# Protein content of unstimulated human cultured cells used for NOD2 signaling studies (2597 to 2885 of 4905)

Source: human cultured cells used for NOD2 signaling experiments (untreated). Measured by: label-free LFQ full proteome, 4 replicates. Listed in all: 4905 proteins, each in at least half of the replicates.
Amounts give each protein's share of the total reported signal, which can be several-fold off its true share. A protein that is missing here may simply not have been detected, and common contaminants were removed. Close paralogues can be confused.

gene	protein_id	protein_name	abundance (ppm)
GNS	P15586	N-acetylglucosamine-6-sulfatase	29
TAP1	Q03518	Antigen peptide transporter 1	29
XPO4	Q9C0E2	Exportin-4	29
DPF2	Q92785	Zinc finger protein ubi-d4	29
CHCHD4	Q8N4Q1	Mitochondrial intermembrane space import and assembly protein 40	29
ZC3HAV1L	Q96H79	Zinc finger CCCH-type antiviral protein 1-like	28
PPP1R14B	Q96C90	Protein phosphatase 1 regulatory subunit 14B	28
PPM1B	O75688	Protein phosphatase 1B	28
PEX19	P40855	Peroxisomal biogenesis factor 19	28
LRCH3	Q96II8	DISP complex protein LRCH3	28
CISD1	Q9NZ45	CDGSH iron-sulfur domain-containing protein 1	28
DPM3	Q9P2X0	Dolichol-phosphate mannosyltransferase subunit 3	28
ARRB1	P49407	Beta-arrestin-1	28
PSEN1	P49768	Presenilin-1	28
SPCS1	Q9Y6A9	Signal peptidase complex subunit 1	28
FAM3C	Q92520	Protein FAM3C	28
PPWD1	Q96BP3	Peptidylprolyl isomerase domain and WD repeat-containing protein 1	28
ACAA1	P09110	3-ketoacyl-CoA thiolase, peroxisomal	28
ARL6IP4	Q66PJ3	ADP-ribosylation factor-like protein 6-interacting protein 4	28
BABAM2	Q9NXR7	BRISC and BRCA1-A complex member 2	28
TMEM214	Q6NUQ4	Transmembrane protein 214	28
CHMP1A	Q9HD42	Charged multivesicular body protein 1a	28
SZRD1	Q7Z422	SUZ RNA-binding domain-containing	28
PIH1D1	Q9NWS0	PIH1 domain-containing protein 1	28
CWC27	Q6UX04	Spliceosome-associated protein CWC27 homolog	28
DHX37	Q8IY37	Probable ATP-dependent RNA helicase DHX37	28
ANAPC1	Q9H1A4	Anaphase-promoting complex subunit 1	28
ARFIP1	P53367	Arfaptin-1	28
HAUS6	Q7Z4H7	HAUS augmin-like complex subunit 6	28
GGT1/GGT3P/GGT2P	P19440	Glutathione hydrolase 1 proenzyme	28
CCDC43	Q96MW1	Coiled-coil domain-containing protein 43	28
ANLN	Q9NQW6	Anillin	28
GPKOW	Q92917	G-patch domain and KOW motifs-containing protein	28
GM2A	P17900	Ganglioside GM2 activator	28
WASHC4	Q2M389	WASH complex subunit 4	28
NQO1	P15559	NAD(P)H dehydrogenase [quinone] 1	28
C9orf78	Q9NZ63	Splicing factor C9orf78	28
NOC3L	Q8WTT2	Nucleolar complex protein 3 homolog	28
EXOSC7	Q15024	Exosome complex component RRP42	28
PIGT	Q969N2	GPI-anchor transamidase component PIGT	28
EXOSC8	Q96B26	Exosome complex component RRP43	28
CHCHD2/CHCHD2P9	Q9Y6H1	Coiled-coil-helix-coiled-coil-helix domain-containing protein 2	28
PRKRA	O75569	Interferon-inducible double-stranded RNA-dependent protein kinase activator A	28
GNE	Q9Y223	Bifunctional UDP-N-acetylglucosamine 2-epimerase/N-acetylmannosamine kinase	28
MSH3	P20585	DNA mismatch repair protein Msh3	28
DHPS	P49366	Deoxyhypusine synthase	28
DST	Q03001	Dystonin	28
GOPC	Q9HD26	Golgi-associated PDZ and coiled-coil motif-containing protein	28
CSNK1D	P48730	Casein kinase I isoform delta	28
EIPR1	Q53HC9	EARP and GARP complex-interacting protein 1	28
DRG2	P55039	Developmentally-regulated GTP-binding protein 2	27
MECP2	P51608	Methyl-CpG-binding protein 2	27
HEBP1	Q9NRV9	Heme-binding protein 1	27
GGA2	Q9UJY4	ADP-ribosylation factor-binding protein GGA2	27
SPG21	Q9NZD8	Maspardin	27
ADD1	P35611	Alpha-adducin	27
NRBP1	Q9UHY1	Nuclear receptor-binding protein	27
MRPL2	Q5T653	Large ribosomal subunit protein uL2m	27
PRIM1	P49642	DNA primase small subunit	27
ASMTL	O95671	Probable bifunctional dTTP/UTP pyrophosphatase/methyltransferase protein	27
MFF	Q9GZY8	Mitochondrial fission factor	27
UCK2	Q9BZX2	Uridine-cytidine kinase 2	27
TBC1D13	Q9NVG8	TBC1 domain family member 13	27
TBC1D15	Q8TC07	TBC1 domain family member 15	27
MSTO1	Q9BUK6	Protein misato homolog 1	27
ARID3A	Q99856	AT-rich interactive domain-containing protein 3A	27
PPP6R2	O75170	Serine/threonine-protein phosphatase 6 regulatory subunit 2	27
RBM34	P42696	RNA-binding protein 34	27
PTGR1	Q14914	Prostaglandin reductase 1	27
EXOC2	Q96KP1	Exocyst complex component 2	27
COA6	Q5JTJ3	Cytochrome c oxidase assembly factor 6 homolog	27
YTHDC1	Q96MU7	YTH domain-containing protein 1	27
NCF1/NCF1B/NCF1C	P14598	Neutrophil cytosol factor 1	27
LRRC40	Q9H9A6	Leucine-rich repeat-containing protein 40	27
TARBP1	Q13395	tRNA (guanosine(18)-2'-O)-methyltransferase TARBP1	27
NDC80	O14777	Kinetochore protein NDC80 homolog	27
RALA	P11233	Ras-related protein Ral-A	27
PRPSAP1	Q14558	Phosphoribosyl pyrophosphate synthase-associated protein 1	27
PLAUR	Q03405	Urokinase plasminogen activator surface receptor	27
POLR2C	P19387	DNA-directed RNA polymerase II subunit RPB3	27
RBM22	Q9NW64	Pre-mRNA-splicing factor RBM22	27
KIF22	Q14807	Kinesin-like protein KIF22	27
WBP11	Q9Y2W2	WW domain-binding protein 11	27
GTF3C5	Q9Y5Q8	General transcription factor 3C polypeptide 5	27
MT-CO1	P00395	Cytochrome c oxidase subunit 1	27
SLC39A7	Q92504	Zinc transporter SLC39A7	27
LEMD3	Q9Y2U8	Inner nuclear membrane protein Man1	27
PEPD	P12955	Xaa-Pro dipeptidase	27
LSM1	O15116	U6 snRNA-associated Sm-like protein LSm1	27
NCAPG2	Q86XI2	Condensin-2 complex subunit G2	27
KRI1	Q8N9T8	Protein KRI1 homolog	27
SLC25A12	O75746	Electrogenic aspartate/glutamate antiporter SLC25A12, mitochondrial	27
GPD1L	Q8N335	Glycerol-3-phosphate dehydrogenase 1-like protein	26
KIAA2013	Q8IYS2	Uncharacterized protein KIAA2013	26
RNF214	Q8ND24	RING finger protein 214	26
RBM42	Q9BTD8	RNA-binding protein 42	26
TRAPPC3	O43617	Trafficking protein particle complex subunit 3	26
MCFD2	Q8NI22	Multiple coagulation factor deficiency protein 2	26
SDC2	P34741	Syndecan-2	26
GNB4	Q9HAV0	Guanine nucleotide-binding protein subunit beta-4	26
CLCC1	Q96S66	Chloride channel CLIC-like protein 1	26
CDC27	P30260	Cell division cycle protein 27 homolog	26
FUNDC2	Q9BWH2	FUN14 domain-containing protein 2	26
FAM107B	Q9H098	Protein FAM107B	26
UBE4B	O95155	Ubiquitin conjugation factor E4 B	26
PXK	Q7Z7A4	PX domain-containing protein kinase-like protein	26
RRP9	O43818	U3 small nucleolar RNA-interacting protein 2	26
ARF5	P84085	ADP-ribosylation factor 5	26
EDC3	Q96F86	Enhancer of mRNA-decapping protein 3	26
PFDN4	Q9NQP4	Prefoldin subunit 4	26
CNOT3	O75175	CCR4-NOT transcription complex subunit 3	26
GFI1	Q99684	Zinc finger protein Gfi-1	26
STK38	Q15208	Serine/threonine-protein kinase 38	26
SREK1	Q8WXA9	Splicing regulatory glutamine/lysine-rich protein 1	26
ACADSB	P45954	Short/branched chain specific acyl-CoA dehydrogenase, mitochondrial	26
DOHH	Q9BU89	Deoxyhypusine hydroxylase	26
TRNT1	Q96Q11	CCA tRNA nucleotidyltransferase 1, mitochondrial	26
SUZ12	Q15022	Polycomb protein SUZ12	26
RCN2	Q14257	Reticulocalbin-2	26
CLGN	O14967	Calmegin	26
ZZEF1	O43149	Zinc finger ZZ-type and EF-hand domain-containing protein 1	26
NEDD8	Q15843	Ubiquitin-like protein NEDD8	26
PSMD5	Q16401	26S proteasome non-ATPase regulatory subunit 5	26
CRK	P46108	Adapter molecule crk	26
TFIP11	Q9UBB9	Tuftelin-interacting protein 11	26
SORBS3	O60504	Vinexin	26
SLC25A19	Q9HC21	Mitochondrial thiamine pyrophosphate carrier	26
NOL7	Q9UMY1	U3 small nucleolar RNA-associated protein NOL7	26
SHCBP1	Q8NEM2	SHC SH2 domain-binding protein 1	26
VPS28	Q9UK41	Vacuolar protein sorting-associated protein 28 homolog	26
CC2D1A	Q6P1N0	Coiled-coil and C2 domain-containing protein 1A	26
RABEP1	Q15276	Rab GTPase-binding effector protein 1	26
SNAP29	O95721	Synaptosomal-associated protein 29	26
DBT	P11182	Lipoamide acyltransferase component of branched-chain alpha-keto acid dehydrogenase complex, mitochondrial	26
NUMB	P49757	Protein numb homolog	26
MAPRE2	Q15555	Microtubule-associated protein RP/EB family member 2	26
SLBP	Q14493	Histone RNA hairpin-binding protein	26
HEATR3	Q7Z4Q2	HEAT repeat-containing protein 3	26
FMR1	Q06787	Fragile X messenger ribonucleoprotein 1	26
CHP1	Q99653	Calcineurin B homologous protein 1	26
SEC62	Q99442	Translocation protein SEC62	26
MRPL39	Q9NYK5	Large ribosomal subunit protein mL39	25
MRPL42	Q9Y6G3	Large ribosomal subunit protein mL42	25
ATXN2	Q99700	Ataxin-2	25
MTCL2	O94964	Microtubule cross-linking factor 2	25
ABCF3	Q9NUQ8	ATP-binding cassette sub-family F member 3	25
HNMT	P50135	Histamine N-methyltransferase	25
PARN	O95453	Poly(A)-specific ribonuclease PARN	25
NOP9	Q86U38	Nucleolar protein 9	25
FN3KRP	Q9HA64	Ketosamine-3-kinase	25
WDR81	Q562E7	WD repeat-containing protein 81	25
CD47	Q08722	Leukocyte surface antigen CD47	25
ALDH5A1	P51649	Succinate-semialdehyde dehydrogenase, mitochondrial	25
TMED3	Q9Y3Q3	Transmembrane emp24 domain-containing protein 3	25
GUK1	Q16774	Guanylate kinase	25
AASDHPPT	Q9NRN7	L-aminoadipate-semialdehyde dehydrogenase-phosphopantetheinyl transferase	25
FECH	P22830	Ferrochelatase, mitochondrial	25
SDHC	Q99643	Succinate dehydrogenase cytochrome b560 subunit, mitochondrial	25
JMJD6	Q6NYC1	Bifunctional arginine demethylase and lysyl-hydroxylase JMJD6	25
ADRM1	Q16186	Proteasomal ubiquitin receptor ADRM1	25
ARMC8	Q8IUR7	Armadillo repeat-containing protein 8	25
THOC6	Q86W42	THO complex subunit 6	25
PHF6	Q8IWS0	PHD finger protein 6	25
GOLM1	Q8NBJ4	Golgi membrane protein 1	25
ALOX5AP	P20292	Arachidonate 5-lipoxygenase-activating protein	25
PHYKPL	Q8IUZ5	5-phosphohydroxy-L-lysine phospho-lyase	25
NDUFS4	O43181	NADH dehydrogenase [ubiquinone] iron-sulfur protein 4, mitochondrial	25
VAC14	Q08AM6	Protein VAC14 homolog	25
PSPH	P78330	Phosphoserine phosphatase	25
KIF15	Q9NS87	Kinesin-like protein KIF15	25
POM121C	A8CG34	Nuclear envelope pore membrane protein POM 121C	25
UBXN4	Q92575	UBX domain-containing protein 4	25
PRCC	Q92733	Proline-rich protein PRCC	25
DRAP1	Q14919	Dr1-associated corepressor	25
TLE4	Q04727	Transducin-like enhancer protein 4	25
GALE	Q14376	UDP-glucose 4-epimerase	25
WIZ	O95785	Protein Wiz	25
MEMO1	Q9Y316	Protein MEMO1	25
ITSN2	Q9NZM3	Intersectin-2	24
DAXX	Q9UER7	Death domain-associated protein 6	24
EIF4EBP2	Q13542	Eukaryotic translation initiation factor 4E-binding protein 2	24
SIRPA/SIRPB1	P78324	Tyrosine-protein phosphatase non-receptor type substrate 1	24
VPS45	Q9NRW7	Vacuolar protein sorting-associated protein 45	24
MRPL43	Q8N983	Large ribosomal subunit protein mL43	24
LEO1	Q8WVC0	RNA polymerase-associated protein LEO1	24
RTF2	Q9BY42	Replication termination factor 2	24
ECM1	Q16610	Extracellular matrix protein 1	24
ABHD12	Q8N2K0	Lysophosphatidylserine lipase ABHD12	24
PIK3R4	Q99570	Phosphoinositide 3-kinase regulatory subunit 4	24
NBEAL2	Q6ZNJ1	Neurobeachin-like protein 2	24
RP2	O75695	Protein XRP2	24
MRPL53	Q96EL3	Large ribosomal subunit protein mL53	24
PSMB9	P28065	Proteasome subunit beta type-9	24
URB1	O60287	Nucleolar pre-ribosomal-associated protein 1	24
GCDH	Q92947	Glutaryl-CoA dehydrogenase, mitochondrial	24
MRPL4	Q9BYD3	Large ribosomal subunit protein uL4m	24
RRP7A	Q9Y3A4	Ribosomal RNA-processing protein 7 homolog A	24
AKAP8L	Q9ULX6	A-kinase anchor protein 8-like	24
NDUFB4	O95168	NADH dehydrogenase [ubiquinone] 1 beta subcomplex subunit 4	24
OGFOD1	Q8N543	Prolyl 3-hydroxylase OGFOD1	24
JAGN1	Q8N5M9	Protein jagunal homolog 1	24
NDUFA7	O95182	NADH dehydrogenase [ubiquinone] 1 alpha subcomplex subunit 7	24
PPP1R3G	B7ZBB8	Protein phosphatase 1 regulatory subunit 3G	24
CASP3	P42574	Caspase-3	24
ACTR1B	P42025	Beta-centractin	24
WDR33	Q9C0J8	pre-mRNA 3' end processing protein WDR33	24
IRAK1	P51617	Interleukin-1 receptor-associated kinase 1	24
SAR1B	Q9Y6B6	Small COPII coat GTPase SAR1B	24
SNX18	Q96RF0	Sorting nexin-18	24
PPP4R3B	Q5MIZ7	Serine/threonine-protein phosphatase 4 regulatory subunit 3B	24
HIKESHI	Q53FT3	Protein Hikeshi	24
HERC2	O95714	E3 ubiquitin-protein ligase HERC2	24
VPS35L	Q7Z3J2	VPS35 endosomal protein-sorting factor-like	24
LSM14B	Q9BX40	Protein LSM14 homolog B	24
ARMT1	Q9H993	Damage-control phosphatase ARMT1	24
UPF2	Q9HAU5	Regulator of nonsense transcripts 2	24
CASP4	P49662	Caspase-4	24
ARL3	P36405	ADP-ribosylation factor-like protein 3	24
RPUSD2	Q8IZ73	Pseudouridylate synthase RPUSD2	24
DEGS1	O15121	Sphingolipid delta(4)-desaturase DES1	24
MRPS2	Q9Y399	Small ribosomal subunit protein uS2m	24
SMARCA2	P51531	SWI/SNF-related matrix-associated actin-dependent regulator of chromatin subfamily A member 2	24
IAH1	Q2TAA2	Isoamyl acetate-hydrolyzing esterase 1 homolog	24
SLC25A22	Q9H936	Mitochondrial glutamate carrier 1	24
ELOVL1	Q9BW60	Very long chain fatty acid elongase 1	24
ALKBH5	Q6P6C2	RNA demethylase ALKBH5	24
DNAJA4	Q8WW22	DnaJ homolog subfamily A member 4	24
NCOA5	Q9HCD5	Nuclear receptor coactivator 5	24
MRPS25	P82663	Small ribosomal subunit protein mS25	24
NUDCD3	Q8IVD9	NudC domain-containing protein 3	24
SLC2A5	P22732	Solute carrier family 2, facilitated glucose transporter member 5	24
RAB11FIP5	Q9BXF6	Rab11 family-interacting protein 5	23
SMPD4	Q9NXE4	Sphingomyelin phosphodiesterase 4	23
MED4	Q9NPJ6	Mediator of RNA polymerase II transcription subunit 4	23
COMMD9	Q9P000	COMM domain-containing protein 9	23
NBN	O60934	Nibrin	23
POLR2J/POLR2J3/POLR2J2	P52435	DNA-directed RNA polymerase II subunit RPB11-a	23
DENND4B	O75064	DENN domain-containing protein 4B	23
SUPV3L1	Q8IYB8	ATP-dependent RNA helicase SUPV3L1, mitochondrial	23
VPS11	Q9H270	Vacuolar protein sorting-associated protein 11 homolog	23
MPHOSPH10	O00566	U3 small nucleolar ribonucleoprotein protein MPP10	23
VKORC1	Q9BQB6	Vitamin K epoxide reductase complex subunit 1	23
RAP2B	P61225	Ras-related protein Rap-2b	23
CDK5	Q00535	Cyclin-dependent kinase 5	23
SLC25A10	Q9UBX3	Mitochondrial dicarboxylate carrier	23
CYBA	P13498	Cytochrome b-245 light chain	23
AIF1	P55008	Allograft inflammatory factor 1	23
PQBP1	O60828	Polyglutamine-binding protein 1	23
MEPCE	Q7L2J0	7SK snRNA methylphosphate capping enzyme	23
GNL2	Q13823	Nucleolar GTP-binding protein 2	23
POLR1D	Q9Y2S0	DNA-directed RNA polymerases I and III subunit RPAC2	23
GTPBP1	O00178	GTP-binding protein 1	23
HECTD3	Q5T447	E3 ubiquitin-protein ligase HECTD3	23
MRPL22	Q9NWU5	Large ribosomal subunit protein uL22m	23
DYM	Q7RTS9	Dymeclin	23
PPP1R2/PPP1R2B	P41236	Protein phosphatase inhibitor 2	23
MMP14	P50281	Matrix metalloproteinase-14	23
BICD2	Q8TD16	Protein bicaudal D homolog 2	23
MTX2	O75431	Metaxin-2	23
VTI1B	Q9UEU0	Vesicle transport through interaction with t-SNAREs homolog 1B	23
FCGRT	P55899	IgG receptor FcRn large subunit p51	23
TFCP2	Q12800	Alpha-globin transcription factor CP2	23
VMA21	Q3ZAQ7	Vacuolar ATPase assembly integral membrane protein VMA21	23
RBBP6	Q7Z6E9	E3 ubiquitin-protein ligase RBBP6	23
FES	P07332	Tyrosine-protein kinase Fes/Fps	23
TXNRD2	Q9NNW7	Thioredoxin reductase 2, mitochondrial	23
LGALS8	O00214	Galectin-8	23
MT-ATP8	P03928	ATP synthase F(0) complex subunit 8	23
CTU1	Q7Z7A3	Cytoplasmic tRNA 2-thiolation protein 1	23
UNC93B1	Q9H1C4	Protein unc-93 homolog B1	23
CHMP6	Q96FZ7	Charged multivesicular body protein 6	23
WDR74	Q6RFH5	WD repeat-containing protein 74	23
NUDCD2	Q8WVJ2	NudC domain-containing protein 2	23
EXOC7	Q9UPT5	Exocyst complex component 7	23
TIMM10	P62072	Mitochondrial import inner membrane translocase subunit Tim10	23
MTMR12	Q9C0I1	Myotubularin-related protein 12	23
MAVS	Q7Z434	Mitochondrial antiviral-signaling protein	23
EHMT2	Q96KQ7	Histone-lysine N-methyltransferase EHMT2	23
RDH11	Q8TC12	Retinol dehydrogenase 11	23
NIP7	Q9Y221	60S ribosome subunit biogenesis protein NIP7 homolog	23
EMG1	Q92979	Ribosomal RNA small subunit methyltransferase NEP1	23
MACROH2A2	Q9P0M6	Core histone macro-H2A.2	23
C19orf53	Q9UNZ5	Leydig cell tumor 10 kDa protein homolog	23
DYNC1LI2	O43237	Cytoplasmic dynein 1 light intermediate chain 2	23
NDUFA12	Q9UI09	NADH dehydrogenase [ubiquinone] 1 alpha subcomplex subunit 12	23
DCAF13	Q9NV06	DDB1- and CUL4-associated factor 13	23
LYRM7	Q5U5X0	Complex III assembly factor LYRM7	23
TOM1	O60784	Target of Myb1 membrane trafficking protein	23
ANKRD44	Q8N8A2	Serine/threonine-protein phosphatase 6 regulatory ankyrin repeat subunit B	22